Subcellular neighborhood assignments of proteins in human NCI-H1568 lung adenocarcinoma cells (1 to 267 of 2676)

Untreated NCI-H1568 lung adenocarcinoma cells were separated by differential centrifugation and detergent-based fractionation, and the fractions were compared using isobaric-tag mass spectrometry. The SubCellBarCode method uses the distribution of known marker proteins across these fractions to assign each protein to a broad cellular neighborhood, such as nucleus, cytosol, mitochondria or secretory pathway.

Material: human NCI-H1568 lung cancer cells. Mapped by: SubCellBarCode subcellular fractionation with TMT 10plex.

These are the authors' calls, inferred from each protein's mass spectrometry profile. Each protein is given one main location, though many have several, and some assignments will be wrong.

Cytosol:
• AACS Acetoacetyl-CoA synthetase
• ACAP3 Arf-GAP with coiled-coil, ANK repeat and PH domain-containing protein 3
• ACTR1B Beta-centractin
• ACYP1 Acylphosphatase-1
• ADAT3 Probable inactive tRNA-specific adenosine deaminase-like protein 3
• AHSG Alpha-2-HS-glycoprotein [annotated in UniProt as secreted]
• AKAP11 A-kinase anchor protein 11
• ALDH16A1 Aldehyde dehydrogenase family 16 member A1
• ALDH1A3 Retinaldehyde dehydrogenase 3
• ALG13 UDP-N-acetylglucosamine transferase subunit ALG13 [annotated in UniProt as endoplasmic reticulum]
• ANKS3 Ankyrin repeat and SAM domain-containing protein 3
• ANO3 Anoctamin-3 [annotated in UniProt as cell membrane]
• AP1G1 AP-1 complex subunit gamma-1
• AP1M2 AP-1 complex subunit mu-2
• AP1S1 AP-1 complex subunit sigma-1A
• AP1S2 AP-1 complex subunit sigma-2
• AP3B2 AP-3 complex subunit beta-2
• AP4E1 AP-4 complex subunit epsilon-1 [annotated in UniProt as Golgi]
• AP5B1 AP-5 complex subunit beta-1
• AP5M1 AP-5 complex subunit mu-1
• AP5Z1 AP-5 complex subunit zeta-1
• APOM Apolipoprotein M [annotated in UniProt as secreted]
• ARFGEF3 Brefeldin A-inhibited guanine nucleotide-exchange protein 3
• ARHGAP12 Rho GTPase-activating protein 12
• ARHGAP29 Rho GTPase-activating protein 29
• ARHGAP45 Rho GTPase-activating protein 45
• ARHGDIA Rho GDP-dissociation inhibitor 1
• ARHGEF1 Rho guanine nucleotide exchange factor 1
• ARHGEF12 Rho guanine nucleotide exchange factor 12
• ARHGEF2 Rho guanine nucleotide exchange factor 2
• ARHGEF28 Rho guanine nucleotide exchange factor 28
• ARHGEF5 Rho guanine nucleotide exchange factor 5
• ARMCX5 Armadillo repeat-containing X-linked protein 5
• ARPC1B Actin-related protein 2/3 complex subunit 1B
• ARPC3 Actin-related protein 2/3 complex subunit 3
• ATG14 Beclin 1-associated autophagy-related key regulator
• ATG4A Cysteine protease ATG4A
• ATP6V1D V-type proton ATPase subunit D
• ATP6V1E1 V-type proton ATPase subunit E 1
• AVEN Cell death regulator Aven [annotated in UniProt as endomembrane system]
• AVL9 Late secretory pathway protein AVL9 homolog [annotated in UniProt as recycling endosome and membrane]
• BIN3 Bridging integrator 3
• BIRC6 Dual E2 ubiquitin-conjugating enzyme/E3 ubiquitin-protein ligase BIRC6
• BLNK B-cell linker protein
• BLOC1S2 Biogenesis of lysosome-related organelles complex 1 subunit 2
• BNIP2 BCL2/adenovirus E1B 19 kDa protein-interacting protein 2
• BRK1 Protein BRICK1
• CALM1 Calmodulin-1
• CAMK1D Calcium/calmodulin-dependent protein kinase type 1D
• CAND2 Cullin-associated NEDD8-dissociated protein 2 [annotated in UniProt as nucleus]
• CAP1 Adenylyl cyclase-associated protein 1 [annotated in UniProt as cell membrane]
• CARMIL1 F-actin-uncapping protein LRRC16A
• CCDC43 Coiled-coil domain-containing protein 43
• CCM2 Cerebral cavernous malformations 2 protein
• CCT2 T-complex protein 1 subunit beta
• CCT3 T-complex protein 1 subunit gamma
• CCT4 T-complex protein 1 subunit delta
• CCT6A T-complex protein 1 subunit zeta
• CCT7 T-complex protein 1 subunit eta
• CHML Rab proteins geranylgeranyltransferase component A 2
• CHMP7 Charged multivesicular body protein 7
• CLEC16A Protein CLEC16A [annotated in UniProt as endosome membrane and lysosome]
• CMIP C-Maf-inducing protein
• COG1 Conserved oligomeric Golgi complex subunit 1 [annotated in UniProt as Golgi]
• COG2 Conserved oligomeric Golgi complex subunit 2 [annotated in UniProt as Golgi]
• COG5 Conserved oligomeric Golgi complex subunit 5
• COG6 Conserved oligomeric Golgi complex subunit 6 [annotated in UniProt as Golgi]
• COG7 Conserved oligomeric Golgi complex subunit 7 [annotated in UniProt as Golgi]
• COL1A1 Collagen alpha-1(I) chain [annotated in UniProt as secreted and extracellular space]
• COL5A2 Collagen alpha-2(V) chain [annotated in UniProt as secreted and extracellular space]
• COMMD6 COMM domain-containing protein 6
• COPA Coatomer subunit alpha
• COPE Coatomer subunit epsilon
• COPG1 Coatomer subunit gamma-1
• COPG2 Coatomer subunit gamma-2
• CYFIP1 Cytoplasmic FMR1-interacting protein 1
• DBI Acyl-CoA-binding protein [annotated in UniProt as endoplasmic reticulum and Golgi]
• DDHD1 Phospholipase DDHD1
• DDT D-dopachrome decarboxylase
• DENND4C DENN domain-containing protein 4C
• DEPDC7 DEP domain-containing protein 7
• DNMBP Dynamin-binding protein
• DSTYK Dual serine/threonine and tyrosine protein kinase
• EEF1E1 Eukaryotic translation elongation factor 1 epsilon-1
• EFL1 Elongation factor-like GTPase 1
• EHD2 EH domain-containing protein 2
• EHD4 EH domain-containing protein 4 [annotated in UniProt as early endosome membrane and recycling endosome membrane]
• EIF2B4 Translation initiation factor eIF2B subunit delta
• EPG5 Ectopic P granules protein 5 homolog
• EVI5L EVI5-like protein
• EXOC5 Exocyst complex component 5
• EXOC6 Exocyst complex component 6
• F10 Coagulation factor X [annotated in UniProt as secreted]
• F5 Coagulation factor V [annotated in UniProt as secreted]
• FHOD1 FH1/FH2 domain-containing protein 1
• FKBPL FK506-binding protein-like
• FOCAD Focadhesin
• FSCN1 Fascin
• FXYD3 FXYD domain-containing ion transport regulator 3 [annotated in UniProt as cell membrane]
• GABARAP Gamma-aminobutyric acid receptor-associated protein
• GABARAPL2 Gamma-aminobutyric acid receptor-associated protein-like 2
• GDI1 Rab GDP dissociation inhibitor alpha
• GDI2 Rab GDP dissociation inhibitor beta
• GEMIN6 Gem-associated protein 6
• GET4 Golgi to ER traffic protein 4 homolog
• GFPT2 Glutamine--fructose-6-phosphate aminotransferase [isomerizing] 2
• GRB10 Growth factor receptor-bound protein 10
• GSTM3 Glutathione S-transferase Mu 3
• GYS1 Glycogen [starch] synthase, muscle
• HARS histidine--tRNA ligase
• HDAC10 Polyamine deacetylase HDAC10
• HEATR6 HEAT repeat-containing protein 6
• HECTD4 Probable E3 ubiquitin-protein ligase HECTD4 [annotated in UniProt as membrane]
• HERC1 Probable E3 ubiquitin-protein ligase HERC1
• HOOK1 Protein Hook homolog 1
• HOOK3 Protein Hook homolog 3
• HPRT1 Hypoxanthine-guanine phosphoribosyltransferase
• HPS5 BLOC-2 complex member HPS5
• HPS6 BLOC-2 complex member HPS6
• IDNK Probable gluconokinase
• IFT46 Intraflagellar transport protein 46 homolog
• IPO13 Importin-13
• IQCB1 IQ calmodulin-binding motif-containing protein 1
• IQSEC1 IQ motif and SEC7 domain-containing protein 1
• ISG15 Ubiquitin-like protein ISG15
• ITCH E3 ubiquitin-protein ligase Itchy homolog
• IVL Involucrin
• JOSD2 Josephin-2
• KHNYN Protein KHNYN
• KIAA0513 Uncharacterized protein KIAA0513
• KLHDC4 Kelch domain-containing protein 4
• KLHL11 Kelch-like protein 11
• LGALS3 Galectin-3
• LIMK1 LIM domain kinase 1
• LRRC20 Leucine-rich repeat-containing protein 20
• LRRC57 Leucine-rich repeat-containing protein 57 [annotated in UniProt as membrane]
• LZTFL1 Leucine zipper transcription factor-like protein 1
• MAGEA3 Melanoma-associated antigen 3
• MAGEA6 Melanoma-associated antigen 6
• MAP2K4 Dual specificity mitogen-activated protein kinase kinase 4
• MAP2K7 Dual specificity mitogen-activated protein kinase kinase 7
• MARK3 MAP/microtubule affinity-regulating kinase 3
• MCTS1 Malignant T-cell-amplified sequence 1
• ME1 NADP-dependent malic enzyme
• MMACHC Cyanocobalamin reductase / alkylcobalamin dealkylase
• MOB3A MOB kinase activator 3A
• MTMR3 Phosphatidylinositol-3,5-bisphosphate 3-phosphatase MTMR3
• MTPN Myotrophin
• MTSS1L MTSS1L protein
• MVB12B Multivesicular body subunit 12B [annotated in UniProt as endosome and late endosome membrane]
• MYH9 Myosin-9
• MYL9 Myosin regulatory light polypeptide 9
• MYO10 Unconventional myosin-X
• MYO9A Unconventional myosin-IXa
• MYT1L Myelin transcription factor 1-like protein [annotated in UniProt as nucleus and chromosome]
• MZT1 Mitotic-spindle organizing protein 1
• N4BP2 NEDD4-binding protein 2
• NCKAP1 Nck-associated protein 1 [annotated in UniProt as cell membrane and cell projection]
• NEDD9 Enhancer of filamentation 1
• NFKBIB NF-kappa-B inhibitor beta
• NR2C2AP Nuclear receptor 2C2-associated protein [annotated in UniProt as nucleus]
• NRBP1 Nuclear receptor-binding protein
• NUF2 Kinetochore protein Nuf2 [annotated in UniProt as nucleus and chromosome]
• OLA1 Obg-like ATPase 1
• PARVB Beta-parvin
• PER3 Period circadian protein homolog 3
• PHKB Phosphorylase b kinase regulatory subunit beta [annotated in UniProt as cell membrane]
• PHPT1 14 kDa phosphohistidine phosphatase
• PICK1 PRKCA-binding protein
• PIK3R1 Phosphatidylinositol 3-kinase regulatory subunit alpha
• PITPNC1 Cytoplasmic phosphatidylinositol transfer protein 1
• PKM Pyruvate kinase PKM
• PLA2G16 PLA2G16 protein
• PLS3 Plastin-3
• PNMA1 Paraneoplastic antigen Ma1 [annotated in UniProt as nucleus and nucleolus]
• PNRC1 Proline-rich nuclear receptor coactivator 1 [annotated in UniProt as nucleus]
• PPP4R1 Serine/threonine-protein phosphatase 4 regulatory subunit 1
• PRKD3 Serine/threonine-protein kinase D3
• PRKX cAMP-dependent protein kinase catalytic subunit PRKX
• PRMT3 Protein arginine N-methyltransferase 3
• PRPS1 Ribose-phosphate pyrophosphokinase 1
• PSMA6 Proteasome subunit alpha type-6
• PSMB2 Proteasome subunit beta type-2
• PSMB5 Proteasome subunit beta type-5
• PSMB6 Proteasome subunit beta type-6
• PSMC2 26S proteasome regulatory subunit 7
• PSMC3 26S proteasome regulatory subunit 6A
• PSMC4 26S proteasome regulatory subunit 6B
• PSMD1 26S proteasome non-ATPase regulatory subunit 1
• PSMD11 26S proteasome non-ATPase regulatory subunit 11
• PSMD12 26S proteasome non-ATPase regulatory subunit 12
• PSMD13 26S proteasome non-ATPase regulatory subunit 13
• PSMD14 26S proteasome non-ATPase regulatory subunit 14
• PSMD2 26S proteasome non-ATPase regulatory subunit 2
• PSMD3 26S proteasome non-ATPase regulatory subunit 3
• PSMD6 26S proteasome non-ATPase regulatory subunit 6
• PSMD7 26S proteasome non-ATPase regulatory subunit 7
• PSMD8 26S proteasome non-ATPase regulatory subunit 8
• PTOV1 Prostate tumor-overexpressed gene 1 protein
• PXDC1 PX domain-containing protein 1
• PYCARD Apoptosis-associated speck-like protein containing a CARD
• RAB3GAP1 Rab3 GTPase-activating protein catalytic subunit
• RAB3GAP2 Rab3 GTPase-activating protein non-catalytic subunit
• RALGAPA1 Ral GTPase-activating protein subunit alpha-1
• RALGAPA2 Ral GTPase-activating protein subunit alpha-2
• RALGAPB Ral GTPase-activating protein subunit beta
• RANBP1 Ran-specific GTPase-activating protein
• RAP1GDS1 Rap1 GTPase-GDP dissociation stimulator 1
• RBP7 Retinoid-binding protein 7
• RGL3 Ral guanine nucleotide dissociation stimulator-like 3
• RRAGB Ras-related GTP-binding protein B
• RRM1 Ribonucleoside-diphosphate reductase large subunit
• RUFY1 RUN and FYVE domain-containing protein 1 [annotated in UniProt as early endosome membrane]
• RWDD1 RWD domain-containing protein 1
• RWDD2A RWD domain-containing protein 2A
• S100A16 Protein S100-A16
• S100A6 Protein S100-A6
• SARS Serine--tRNA ligase, cytoplasmic
• SCRN1 Secernin-1
• SGTB Small glutamine-rich tetratricopeptide repeat-containing protein beta
• SH3BGRL Adapter SH3BGRL
• SH3BP5L SH3 domain-binding protein 5-like
• SH3RF1 E3 ubiquitin-protein ligase SH3RF1
• SMAP1 Stromal membrane-associated protein 1 [annotated in UniProt as cell membrane]
• SMAP2 Stromal membrane-associated protein 2
• SMG1 Serine/threonine-protein kinase SMG1
• SNX17 Sorting nexin-17
• SOS1 Son of sevenless homolog 1
• SRGAP1 SLIT-ROBO Rho GTPase-activating protein 1
• SRI Sorcin
• STAT3 Signal transducer and activator of transcription 3
• STK25 Serine/threonine-protein kinase 25
• STK4 Serine/threonine-protein kinase 4
• SZT2 KICSTOR complex protein SZT2 [annotated in UniProt as lysosome and peroxisome]
• TAGLN2 Transgelin-2
• TBC1D2B TBC1 domain family member 2B [annotated in UniProt as early endosome]
• TBC1D4 TBC1 domain family member 4
• TCP1 T-complex protein 1 subunit alpha
• TGM2 Protein-glutamine gamma-glutamyltransferase 2
• THUMPD3 tRNA (guanine(6)-N(2))-methyltransferase THUMP3
• TMOD2 Tropomodulin-2
• TMOD3 Tropomodulin-3
• TNS3 Tensin-3 [annotated in UniProt as cell junction and focal adhesion]
• TPD52 Tumor protein D52
• TPD52L1 Tumor protein D53
• TPD52L2 Tumor protein D54
• TRAPPC12 Trafficking protein particle complex subunit 12 [annotated in UniProt as endoplasmic reticulum and nucleus]
• TRAPPC2L Trafficking protein particle complex subunit 2-like protein
• TSG101 Tumor susceptibility gene 101 protein
• TTPAL Alpha-tocopherol transfer protein-like
• TUBB1 Tubulin beta-1 chain
• TUBG1 Tubulin gamma-1 chain
• TUBG2 Tubulin gamma-2 chain
• TUBGCP2 Gamma-tubulin complex component 2
• TUBGCP3 Gamma-tubulin complex component 3
• TUBGCP4 Gamma-tubulin complex component 4
• TUBGCP5 Gamma-tubulin complex component 5
• TXLNA Alpha-taxilin
• TXN Thioredoxin
• UBE2D2 Ubiquitin-conjugating enzyme E2 D2
• UBE3C Ubiquitin-protein ligase E3C
• UBR3 E3 ubiquitin-protein ligase UBR3 [annotated in UniProt as membrane]
• UCK2 Uridine-cytidine kinase 2
• URM1 Ubiquitin-related modifier 1
• USP35 Ubiquitin carboxyl-terminal hydrolase 35
• VNN2 Pantetheine hydrolase VNN2 [annotated in UniProt as cell membrane]
• VPS13C Intermembrane lipid transfer protein VPS13C [annotated in UniProt as mitochondrion and lipid droplet]

Assignments largely match known biology: proteasome subunits, chaperonin and tubulin machinery are placed in the cytosol, respiratory chain, carrier and fission proteins in mitochondria, and transcription and RNA-processing factors in the nucleus. A few calls, such as the ribosomal protein RPL28 in the nucleus, reflect how the protein distributes across fractions rather than where it mainly works.